## Paics – Bifunctional phosphoribosylaminoimidazole carboxylase/phosphoribosylaminoimidazole succinocarboxamide synthetase, Rattus norvegicus

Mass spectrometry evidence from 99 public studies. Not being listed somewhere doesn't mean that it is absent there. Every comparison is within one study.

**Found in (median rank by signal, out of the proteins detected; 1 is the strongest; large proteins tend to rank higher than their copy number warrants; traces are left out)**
• heart primordium	rank 92 of 7200 (1 study)
• primitive heart tube	rank 170 of 7100 (1 study)
• oligodendrocyte precursor cells	rank 230 of 3400 (1 study)
• ovary	rank 210 of 2400 (1 study)
• INS-1 832/13 cells	rank 360 of 3200 (1 study)
• INS-1 cells	rank 490 of 5000 (1 study)
• RCS cells	rank 400 of 3400 (1 study)
• cardiac fibroblasts	rank 360 of 2800 (1 study)
• INS-1E cells	rank 590 of 6300 (2 studies, 550 to 620)
• cardiomyocytes	rank 440 of 3500 (4 studies, 370 to 1200)
• trigeminal ganglion	rank 550 of 4800 (1 study)
• thymus	rank 500 of 3800 (1 study)
• astrocytes	rank 410 of 2200 (2 studies, 390 to 430)
• Sertoli cells	rank 590 of 4400 (1 study)
• primary hepatocytes	rank 430 of 2200 (1 study)
• neurointermediate lobe of pituitary	rank 800 of 7400 (2 studies, 690 to 900)
• left atrium	rank 720 of 5600 (1 study)
• right atrium	rank 730 of 5700 (1 study)
• NR8383 cells	rank 610 of 3700 (2 studies, 570 to 660)
• right ventricle	rank 750 of 5300 (1 study)
• left ventricle	rank 770 of 5400 (1 study)
• C6 cells	rank 360 of 1100 (2 studies, 310 to 420)
• cardiomyocyte-neuron co-culture	rank 580 of 2500 (1 study)
• skeletal muscle	rank 610 of 2600 (2 studies, 530 to 690)
• spinal cord	rank 900 of 5500 (4 studies, 290 to 1500)
• lung	rank 900 of 5100 (3 studies, 790 to 1200)
• kidney	rank 830 of 4000 (6 studies, 530 to 1000)
• biotube graft	rank 560 of 1600 (1 study)
• PC12 cells	rank 850 of 3600 (3 studies, 680 to 910)
• urine	rank 630 of 1900 (1 study)
• kidney tubules	rank 1100 of 5900 (1 study)
• bone marrow mesenchymal stromal cells	rank 1300 of 7300 (1 study)
• atrial cardiomyocytes	rank 980 of 4400 (1 study)
• spleen	rank 770 of 2600 (1 study)
• NR8383 macrophages	rank 550 of 1300 (1 study)
• heart ventricle	rank 700 of 2100 (1 study)
• cerebrospinal fluid	rank 480 of 990 (1 study)
• cortical neurons	rank 900 of 3300 (2 studies, 780 to 1000)
• heart left ventricle	rank 920 of 3300 (4 studies, 700 to 1100)
• liver	rank 990 of 3300 (13 studies, middle half 900 to 1000)
• heart	rank 1100 of 4000 (11 studies, middle half 910 to 1300)
• muscle	rank 700 of 1400 (1 study)
• testis	rank 1000 of 3000 (4 studies, 990 to 1100)
• brain	rank 1100 of 3200 (9 studies, middle half 950 to 1200)
• lateral septum	rank 1200 of 3800 (1 study)
• spermatocytes	rank 1300 of 4300 (1 study)
• frontal cortex	rank 1500 of 5800 (2 studies, 1300 to 1700)
• submandibular gland	rank 1400 of 4700 (1 study)
• cerebellum molecular layer	rank 1500 of 5100 (1 study)
• glomerulus	rank 1700 of 6200 (1 study)
• hippocampus	rank 1400 of 4400 (9 studies, middle half 1200 to 1900)
• medial amygdala	rank 1500 of 4500 (1 study)
• cerebellar white matter	rank 1700 of 4900 (1 study)
• spermatids	rank 1700 of 4200 (1 study)
• neocortex	rank 1600 of 3300 (1 study)
• cultured neuronal cells	rank 2200 of 6300 (1 study)
• cochlea	rank 1300 of 2000 (1 study)
• medial prefrontal cortex	rank 1900 of 4500 (1 study)
• cerebral cortex	rank 2200 of 3900 (1 study)
• nucleus accumbens	rank 2700 of 5900 (2 studies, 2600 to 2800)

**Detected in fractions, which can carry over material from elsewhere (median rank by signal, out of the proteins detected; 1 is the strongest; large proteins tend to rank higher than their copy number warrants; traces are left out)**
• INS-1E cells, cytoplasm	rank 270 of 6800 (1 study)
• brain, synaptic vesicles	rank 220 of 2300 (2 studies, 170 to 270)
• cultured neurons, membranes	rank 550 of 2300 (1 study)
• L6 myoblasts, membranes	rank 1400 of 6200 (1 study)
• frontal cortex, synaptosomes	rank 1600 of 6700 (1 study)
• INS-1E cells, membranes	rank 2700 of 9300 (1 study)

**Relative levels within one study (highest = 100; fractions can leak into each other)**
• tumor cell spheroids 100, angiotumoroids 50, microvascular fragment spheroids 41
• fractions of INS-1E cells: cytoplasm 100, whole 29, membranes 4, nucleus 2

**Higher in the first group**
• NHE6 knockout vs wild type, in hippocampus of 8.5-month-old male rats: 1.4-fold (n=7)

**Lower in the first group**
• angiotumoroid (tumor cells plus microvascular fragments) vs tumor cell spheroid, in angiotumoroids of primary rat breast tumor cells co-cultured with adipose-derived microvascular fragments in low-attachment culture vs spheroids of primary rat breast tumor cells grown in low-attachment culture: 2-fold (n=4)

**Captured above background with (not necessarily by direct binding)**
• AKAP2 immunoprecipitation vs control IgG, in anti-AKAP2 immunoprecipitations from primary rat cardiac fibroblasts: quantified only in AKAP2 IP (n=3)

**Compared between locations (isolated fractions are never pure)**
• synaptic vesicle fraction vs synaptosome fraction, in Rattus norvegicus brain: 8.4-fold higher (n=3)
• defect callus with scaffold vs contralateral bone, diabetic rats, 21 days, in femoral bone tissue of rats: 1.8-fold lower (n=4)
• cytoplasm vs total lysate, in Rattus norvegicus INS-1E cells: 2.6-fold higher (n=3)
• membrane fraction vs total lysate, in Rattus norvegicus INS-1E cells: 8.2-fold lower (n=3)
• nucleus vs total lysate, in Rattus norvegicus INS-1E cells: 14-fold lower (n=3)
• tubules vs glomeruli, after ex vivo perifusion, in Rattus norvegicus: 2.4-fold higher (n=3)
• lung vs kidney, in Rattus norvegicus: 1.9-fold lower (n=4)
• skeletal muscle vs heart, in Rattus norvegicus: 2.4-fold higher (n=8, technical repeats)
• testis vs kidney, in Rattus norvegicus: 1.5-fold lower (n=4)